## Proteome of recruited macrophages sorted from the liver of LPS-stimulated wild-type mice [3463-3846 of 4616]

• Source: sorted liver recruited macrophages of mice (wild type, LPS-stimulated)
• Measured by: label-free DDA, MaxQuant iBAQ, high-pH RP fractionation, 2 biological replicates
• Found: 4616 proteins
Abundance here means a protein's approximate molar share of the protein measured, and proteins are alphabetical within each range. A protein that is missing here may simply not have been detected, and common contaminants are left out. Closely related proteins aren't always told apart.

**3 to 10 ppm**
Gene name	Protein name
Aass	Alpha-aminoadipic semialdehyde synthase, mitochondrial
Abca1	Phospholipid-transporting ATPase ABCA1
Abcc10	ATP-binding cassette sub-family C member 10
Abcc4	ATP-binding cassette sub-family C member 4
Abcf2	ATP-binding cassette sub-family F member 2
Abcg3	ATP-binding cassette sub-family G member 3
Acot1	Acyl-coenzyme A thioesterase 1
Acot4	Peroxisomal succinyl-coenzyme A thioesterase
Acot7	Cytosolic acyl coenzyme A thioester hydrolase
Adam22	Disintegrin and metalloproteinase domain-containing protein 22
Adgrl4	Adhesion G protein-coupled receptor L4
Adrm1	Proteasomal ubiquitin receptor ADRM1
Agmo	Alkylglycerol monooxygenase
Akap10	A-kinase anchor protein 10, mitochondrial
Akap5	A-kinase anchor protein 5
Aldoc	Fructose-bisphosphate aldolase C
Alox15	Polyunsaturated fatty acid lipoxygenase ALOX15
Ampd3	AMP deaminase 3
Ankrd13a	Ankyrin repeat domain-containing protein 13A
Ap1g2	AP-1 complex subunit gamma-like 2
Ap5s1	AP-5 complex subunit sigma-1
Aplp2	Amyloid beta precursor like protein 2
Apoa1	Apolipoprotein A-I
Araf/Raf1/Braf	Serine/threonine-protein kinase A-Raf
Arhgap26	Rho GTPase-activating protein 26
Arhgap31	Rho GTPase-activating protein 31
Arih1	E3 ubiquitin-protein ligase ARIH1
Aspscr1	Tether containing UBX domain for GLUT4
Ate1	Arginyl-tRNA--protein transferase 1
Atg4b	Cysteine protease ATG4B
Atp11a	Phospholipid-transporting ATPase IH
Atxn2l	Ataxin-2-like protein
Auh	Methylglutaconyl-CoA hydratase, mitochondrial
Bag1	BAG family molecular chaperone regulator 1
Bfar	Bifunctional apoptosis regulator
Birc6	Dual E2 ubiquitin-conjugating enzyme/E3 ubiquitin-protein ligase BIRC6
Bloc1s1	Biogenesis of lysosome-related organelles complex 1 subunit 1
Borcs6	BLOC-1-related complex subunit 6
Bzw1	eIF5-mimic protein 2
C4b/C4a	Complement C4-B
Cars2	Probable cysteine--tRNA ligase, mitochondrial
Cbl	E3 ubiquitin-protein ligase CBL
Ccpg1	Cell cycle progression protein 1
Cd72	B-cell differentiation antigen CD72
Cdc40	Pre-mRNA-processing factor 17
Cdkn2aip	CDKN2A-interacting protein
Ces2e	Pyrethroid hydrolase Ces2e
Chd2	Chromodomain-helicase-DNA-binding protein 2
Chmp3	Charged multivesicular body protein 3
Clec10a	C-type lectin domain family 10 member A
Cluh	Clustered mitochondria protein homolog
Clybl	Citramalyl-CoA lyase, mitochondrial
Cog5	Conserved oligomeric Golgi complex subunit 5
Coq3	Ubiquinone biosynthesis O-methyltransferase, mitochondrial
Coq4	Ubiquinone biosynthesis protein COQ4 homolog, mitochondrial
Cpsf2	Cleavage and polyadenylation specificity factor subunit 2
Cpsf3	Cleavage and polyadenylation specificity factor subunit 3
Cpsf7	Cleavage and polyadenylation specificity factor subunit 7
Crot	Peroxisomal carnitine O-octanoyltransferase
Csf2rb2	Interleukin-3 receptor class 2 subunit beta
Cstf3	Cleavage stimulation factor subunit 3
Ctr9	RNA polymerase-associated protein CTR9 homolog
Ctu2	Cytoplasmic tRNA 2-thiolation protein 2
Cux1	Homeobox protein cut-like 1
Cwc22	Pre-mRNA-splicing factor CWC22 homolog
Cyp2c54	Cytochrome P450 2C54
Cyp4f14	Leukotriene-B4 omega-hydroxylase 3
Cyria	CYFIP-related Rac1 interactor A
Cytip	Cytohesin-interacting protein
Czib	CXXC motif containing zinc binding protein
Daam1	Disheveled-associated activator of morphogenesis 1
Dars2	Aspartate--tRNA ligase, mitochondrial
Ddx31	ATP-dependent DNA helicase DDX31
Ddx42	ATP-dependent RNA helicase DDX42
Ddx47	Probable ATP-dependent RNA helicase DDX47
Ddx51	ATP-dependent RNA helicase DDX51
Ddx54	ATP-dependent RNA helicase DDX54
Dennd4b	DENN domain-containing protein 4B
Dhx29	ATP-dependent RNA helicase DHX29
Dhx30	ATP-dependent RNA helicase DHX30
Dimt1	Dimethyladenosine transferase
Dipk2a	Divergent protein kinase domain 2A
Dnmt1	DNA (cytosine-5)-methyltransferase 1
Dnttip1	Deoxynucleotidyltransferase terminal-interacting protein 1
Dnttip2	Deoxynucleotidyltransferase terminal-interacting protein 2
Drg2	Developmentally-regulated GTP-binding protein 2
Dtnbp1	Dysbindin
Eepd1	Endonuclease/exonuclease/phosphatase family domain-containing protein 1
Elp3	Elongator complex protein 3
Enah	Protein enabled homolog
Eri1	3'-5' exoribonuclease 1
Exoc5	Exocyst complex component 5
Exoc7	Exocyst complex component 7
Extl2	Exostosin-like 2
F13a1	Coagulation factor XIII A chain
Fam171a2	Protein FAM171A2
Fam98a	Protein FAM98A
Ferry3	FERRY endosomal RAB5 effector complex subunit 3
Fkbp3	Peptidyl-prolyl cis-trans isomerase FKBP3
Fkbp5	Peptidyl-prolyl cis-trans isomerase FKBP5
Fundc2	FUN14 domain-containing protein 2
Fut11	GDP-fucose protein O-fucosyltransferase 4
Gak	Cyclin-G-associated kinase
Gale	UDP-glucose 4-epimerase
Gas6	Growth arrest-specific protein 6
Gatb	Glutamyl-tRNA(Gln) amidotransferase subunit B, mitochondrial
Gbp3	Guanylate-binding protein 3
Gbp5	Guanylate-binding protein 5
Gbp7	Guanylate-binding protein 7
Gdpd1	Lysophospholipase D GDPD1
Git1	ARF GTPase-activating protein GIT1
Glrx2	Glutaredoxin-2, mitochondrial
Glt8d1	Glycosyltransferase 8 domain-containing protein 1
Gm12250	Interferon-gamma-inducible GTPase 10
Gmps	GMP synthase [glutamine-hydrolyzing]
Gna15	Guanine nucleotide-binding protein subunit alpha-15
Gnao1	Guanine nucleotide-binding protein G(o) subunit alpha
Gnb4	Guanine nucleotide-binding protein subunit beta-4
Gnpda2	Glucosamine-6-phosphate deaminase 2
Golga1	Golgin subfamily A member 1
Gopc	Golgi-associated PDZ and coiled-coil motif-containing protein
Gpam	Glycerol-3-phosphate acyltransferase 1, mitochondrial
Grsf1	G-rich sequence factor 1
Gsk3a	Glycogen synthase kinase-3 alpha
Gstm2	Glutathione S-transferase Mu 2
Gtf2b	Transcription initiation factor IIB
Gtf2f2	General transcription factor IIF subunit 2
Gys2	Glycogen [starch] synthase, liver
Hdgfl2	Hepatoma-derived growth factor-related protein 2
Hspa12b	Heat shock 70 kDa protein 12B
Hspbp1	Hsp70-binding protein 1
Huwe1	E3 ubiquitin-protein ligase HUWE1
Igf2r	Cation-independent mannose-6-phosphate receptor
Ipo7	Importin-7
Iqsec1	IQ motif and SEC7 domain-containing protein 1
Itfg1	T-cell immunomodulatory protein
Itpr3	Inositol 1,4,5-trisphosphate-gated calcium channel ITPR3
Itsn1	Intersectin-1
Iws1	Protein IWS1 homolog
Kcmf1	E3 ubiquitin-protein ligase KCMF1
Kdm1a	Lysine-specific histone demethylase 1A
Kif1b	Kinesin-like protein KIF1B
Klhl36	Kelch-like protein 36
Kpna2	Importin subunit alpha-1
Kpna6/Kpna1	Importin subunit alpha-7
Krr1	KRR1 small subunit processome component homolog
Kynu	Kynureninase
Lama4	Laminin subunit alpha-4
Lcp2	Lymphocyte cytosolic protein 2
Lef1/Tcf7l2/Tcf7	Lymphoid enhancer-binding factor 1
Limd2	LIM domain-containing protein 2
Lmbrd2	G-protein coupled receptor-associated protein LMBRD2
Lpgat1	Acyl-CoA:lysophosphatidylglycerol acyltransferase 1
Lpxn	Leupaxin
Lsg1	Large subunit GTPase 1 homolog
Man1a1	Mannosyl-oligosaccharide 1,2-alpha-mannosidase IA
Man1a2	Mannosyl-oligosaccharide 1,2-alpha-mannosidase IB
Man1b1	Endoplasmic reticulum mannosyl-oligosaccharide 1,2-alpha-mannosidase
Manba	Beta-mannosidase
Map2k2	Dual specificity mitogen-activated protein kinase kinase 2
Map3k5	Mitogen-activated protein kinase kinase kinase 5
Mbd1	Methyl-CpG-binding domain protein 1
Mbd3	Methyl-CpG-binding domain protein 3
Mcm2	DNA replication licensing factor MCM2
Mgat5	Alpha-1,6-mannosylglycoprotein 6-beta-N-acetylglucosaminyltransferase A
Mgrn1	E3 ubiquitin-protein ligase MGRN1
Micu2	Calcium uptake protein 2, mitochondrial
Mocs1	Molybdenum cofactor biosynthesis protein 1
Mon1b	Vacuolar fusion protein MON1 homolog B
Mrm1	rRNA methyltransferase 1, mitochondrial
Mta3	Metastasis-associated protein MTA3
Mtfr1l	Mitochondrial fission regulator 1-like
Mthfd2	Bifunctional methylenetetrahydrofolate dehydrogenase/cyclohydrolase, mitochondrial
Mtm1	Myotubularin
Mtmr1	Phosphatidylinositol-3-phosphate phosphatase MTMR1
Mtrf1l	Peptide chain release factor 1-like, mitochondrial
Myo1d	Unconventional myosin-Id
Myo7a	Unconventional myosin-VIIa
Naip2	Baculoviral IAP repeat-containing protein 1b
Ncbp1	Nuclear cap-binding protein subunit 1
Ndufaf5	Arginine-hydroxylase NDUFAF5, mitochondrial
Ndufaf7	Protein arginine methyltransferase NDUFAF7, mitochondrial
Nek9	Serine/threonine-protein kinase Nek9
Neu1	Sialidase-1
Neu3	Sialidase-3
Npepl1	Probable aminopeptidase NPEPL1
Npepps	Puromycin-sensitive aminopeptidase
NP_001032375.1	piezo-type mechanosensitive ion channel component 1
NP_001074703.1	GPI ethanolamine phosphate transferase 2
NP_001093098.1	ATPase family AAA domain-containing protein 2B
NP_001103486.1	WD repeat domain 36 isoform 2
NP_001153414.1	pleckstrin homology domain containing, family G (with RhoGef domain) member 1
NP_001191170.1	dendritic cell inhibitory receptor 3
NP_001258605.1	interferon gamma inducible protein 47
NP_001263423.1	dystroglycan precursor
NP_033038.2	DNA repair protein RAD50
NP_035812.3	utrophin
NP_035944.2	fragile X mental retardation syndrome-related protein 2
NP_038812.2	GPI ethanolamine phosphate transferase 1
NP_071709.2	tropomyosin alpha-3 chain isoform 1
NP_080496.1	microfibrillar-associated protein 1
NP_082195.2	threonine aldolase 1
NP_083136.2	myotubularin-related protein 3
NP_473422.2	metastasis-associated protein MTA1
NP_666222.2	angio-associated migratory cell protein isoform 2
NP_722469.1	importin-9
NP_766469.1	UDP glucuronosyltransferase 2 family, polypeptide B35 precursor
NP_780363.1	N-acetylgalactosamine kinase
NP_851383.2	ATP synthase mitochondrial F1 complex assembly factor 1
NP_919320.1	ribosome biogenesis protein BMS1 homolog
Nt5c2	Cytosolic purine 5'-nucleotidase
Nub1	NEDD8 ultimate buster 1
Nudt16	U8 snoRNA-decapping enzyme
Nudt9	ADP-ribose pyrophosphatase, mitochondrial
Numb	Protein numb homolog
Nup160	Nuclear pore complex protein Nup160
Nup58	Nucleoporin p58/p45
Ogfr	Opioid growth factor receptor
Oplah	5-oxoprolinase
Osbp	Oxysterol-binding protein 1
Osbpl1a	Oxysterol-binding protein-related protein 1
Otud4	OTU domain-containing protein 4
Paip1	Polyadenylate-binding protein-interacting protein 1
Pars2	Probable proline--tRNA ligase, mitochondrial
Pdcd11	Protein RRP5 homolog
Pde3b	cGMP-inhibited 3',5'-cyclic phosphodiesterase 3B
Pdf	Peptide deformylase, mitochondrial
Pdzd8	PDZ domain-containing protein 8
Pex10	Peroxisome biogenesis factor 10
Pgm1	Phosphoglucomutase-1
Pgm2	Phosphopentomutase
Pik3r4	Phosphoinositide 3-kinase regulatory subunit 4
Pip4k2b	Phosphatidylinositol 5-phosphate 4-kinase type-2 beta
Pitpnm1	Membrane-associated phosphatidylinositol transfer protein 1
Pld2	Phospholipase D2
Plscr4	Phospholipid scramblase 4
Pltp	Phospholipid transfer protein
Plxnc1	Plexin-C1
Pnpla2	Patatin-like phospholipase domain-containing protein 2
Pnpo	Pyridoxine-5'-phosphate oxidase
Poglut2	Protein O-glucosyltransferase 2
Poglut3	Protein O-glucosyltransferase 3
Polr2e	DNA-directed RNA polymerases I, II, and III subunit RPABC1
Ppan	Suppressor of SWI4 1 homolog
Ppm1a	Protein phosphatase 1A
Ppm1h	Protein phosphatase 1H
Ppp4c	Serine/threonine-protein phosphatase 4 catalytic subunit
Ppp5c	Serine/threonine-protein phosphatase 5
Prkag1	5'-AMP-activated protein kinase subunit gamma-1
Prkd2	Serine/threonine-protein kinase D2
Pros1	Vitamin K-dependent protein S
Prp4k	Serine/threonine-protein kinase PRP4 homolog
Prpf38a	Pre-mRNA-splicing factor 38A
Prr14	Proline-rich protein 14
Prrc1	Protein PRRC1
Prune1	Exopolyphosphatase PRUNE1
Psmb6	Proteasome subunit beta type-6
Psmg1	Proteasome assembly chaperone 1
Qrich1	Transcriptional regulator QRICH1
Rab22a	Ras-related protein Rab-22A
Rab39a	Ras-related protein Rab-39A
Rab3il1	Guanine nucleotide exchange factor for Rab-3A
Rabep2	Rab GTPase-binding effector protein 2
Rassf4	Ras association domain-containing protein 4
Raver1	Ribonucleoprotein PTB-binding 1
Retreg1	Reticulophagy regulator 1
Rfc3	Replication factor C subunit 3
Rfc5	Replication factor C subunit 5
Rigi	Antiviral innate immune response receptor RIG-I
Rin3	Ras and Rab interactor 3
Ripk1	Receptor-interacting serine/threonine-protein kinase 1
Rnaseh2a	Ribonuclease H2 subunit A
Rnf130	E3 ubiquitin-protein ligase RNF130
Rpa1	Replication protein A 70 kDa DNA-binding subunit
Rpia	Ribose-5-phosphate isomerase
Rpp30	Ribonuclease P protein subunit p30
Rps6ka4	Ribosomal protein S6 kinase alpha-4
Rsrc1	Serine/Arginine-related protein 53
RtcA	RNA 3'-terminal phosphate cyclase
Rtf1	RNA polymerase-associated protein RTF1 homolog
Rtn4ip1	NAD(P)H oxidoreductase RTN4IP1, mitochondrial
Rxra/Rxrb	Retinoic acid receptor RXR-alpha
Sae1	SUMO-activating enzyme subunit 1
Sap30bp	SAP30-binding protein
Sart1	U4/U6.U5 tri-snRNP-associated protein 1
Scly	Selenocysteine lyase
Sftpd	Pulmonary surfactant-associated protein D
Sgk3	Serine/threonine-protein kinase Sgk3
Siae	Sialate O-acetylesterase
Sin3a	Paired amphipathic helix protein Sin3a
Sirt5	NAD-dependent protein deacylase sirtuin-5, mitochondrial
Slc22a27	Solute carrier family 22 member 27
Slc23a2	Solute carrier family 23 member 2
Slc25a32	Solute carrier family 25 member 32
Slc25a36	Solute carrier family 25 member 36
Slc7a7	Y+L amino acid transporter 1
Slc8a1	Sodium/calcium exchanger 1
Slc8b1	Mitochondrial sodium/calcium exchanger protein
Slco2b1	Solute carrier organic anion transporter family member 2B1
Slfn5	Schlafen family member 5
Sltm	SAFB-like transcription modulator
Smarcc1	SWI/SNF complex subunit SMARCC1
Smchd1	Structural maintenance of chromosomes flexible hinge domain-containing protein 1
Smcr8	Guanine nucleotide exchange protein SMCR8
Snap47	Synaptosomal-associated protein 47
Snx13	Sorting nexin-13
Snx14	Sorting nexin-14
Sorbs3	Vinexin
Sp1	Transcription factor Sp1
Spart	Spartin
Spg7	Mitochondrial inner membrane m-AAA protease component paraplegin
Srpra	Signal recognition particle receptor subunit alpha
Srrm1	Serine/arginine repetitive matrix protein 1
Srrm2	Serine/arginine repetitive matrix protein 2
St8sia4	CMP-N-acetylneuraminate-poly-alpha-2,8-sialyltransferase
Stag2	Cohesin subunit SA-2
Stard3nl	STARD3 N-terminal-like protein
Stim2	Stromal interaction molecule 2
Stk16	Serine/threonine-protein kinase 16
Strip1	Striatin-interacting protein 1
Sult2a8	Sulfotransferase 2A8
Syne2	Nesprin-2
Tacc1	Transforming acidic coiled-coil-containing protein 1
Tars1	Threonine--tRNA ligase 1, cytoplasmic
Tbc1d2	TBC1 domain family member 2A
Tbc1d5	TBC1 domain family member 5
Tbk1	Serine/threonine-protein kinase TBK1
Tcea1	Transcription elongation factor A protein 1
Tfdp1	Transcription factor Dp-1
Tfip11	Tuftelin-interacting protein 11
Tgfbr1	TGF-beta receptor type-1
Thoc1	THO complex subunit 1
Thumpd1	THUMP domain-containing protein 1
Tmcc1	Transmembrane and coiled-coil domains protein 1
Tmem143	Transmembrane protein 143
Tmem63a	Mechanosensitive cation channel TMEM63A
Tnfrsf26	Tumor necrosis factor receptor superfamily member 26
Tns1	Tensin-1
Tns2	Tensin-2
Tpp2	Tripeptidyl-peptidase 2
Trafd1	TRAF-type zinc finger domain-containing protein 1
Trappc10	Trafficking protein particle complex subunit 10
Trip12	E3 ubiquitin-protein ligase TRIP12
Trmu	Mitochondrial tRNA-specific 2-thiouridylase 1
Trnt1	CCA tRNA nucleotidyltransferase 1, mitochondrial
Ttc7a	Tetratricopeptide repeat protein 7A
Ttc7b	Tetratricopeptide repeat protein 7B
Ttll12	Tubulin--tyrosine ligase-like protein 12
Txlna	Alpha-taxilin
Uba5	Ubiquitin-like modifier-activating enzyme 5
Ubap2l	Ubiquitin-associated protein 2-like
Ubash3b	Ubiquitin-associated and SH3 domain-containing protein B
Ubr5	E3 ubiquitin-protein ligase UBR5
Uchl5	Ubiquitin carboxyl-terminal hydrolase isozyme L5
Uck1	Uridine-cytidine kinase 1
Uck2	Uridine-cytidine kinase 2
Uckl1	Uridine-cytidine kinase-like 1
Ufd1	Ubiquitin recognition factor in ER-associated degradation protein 1
Usp4	Ubiquitin carboxyl-terminal hydrolase 4
Vav2	Guanine nucleotide exchange factor VAV2
Vcpip1	Deubiquitinating protein VCPIP1
Vipas39	Spermatogenesis-defective protein 39 homolog
Vps37a	Vacuolar protein sorting-associated protein 37A
Vps4a	Vacuolar protein sorting-associated protein 4A
Vps51	Vacuolar protein sorting-associated protein 51 homolog
Wars2	Tryptophan--tRNA ligase, mitochondrial
Washc1	WASH complex subunit 1
Wbp11	WW domain-binding protein 11
Wdr11	WD repeat-containing protein 11
Wdr12	Ribosome biogenesis protein WDR12
Wdr26	WD repeat-containing protein 26
Wdr41	WD repeat-containing protein 41
Wdr74	WD repeat-containing protein 74
Wipf1	WAS/WASL-interacting protein family member 1
Wnk1	Serine/threonine-protein kinase WNK1
Xpc	DNA repair protein complementing XP-C cells homolog
Xpo7	Exportin-7
XP_003945547.1	protein AHNAK2-like
Xrn2	5'-3' exoribonuclease 2
Zbtb7a	Zinc finger and BTB domain-containing protein 7A
Zc3h15	Zinc finger CCCH domain-containing protein 15
Znf148	Zinc finger protein 148
Znf787	Zinc finger protein 787
Zranb2	Zinc finger Ran-binding domain-containing protein 2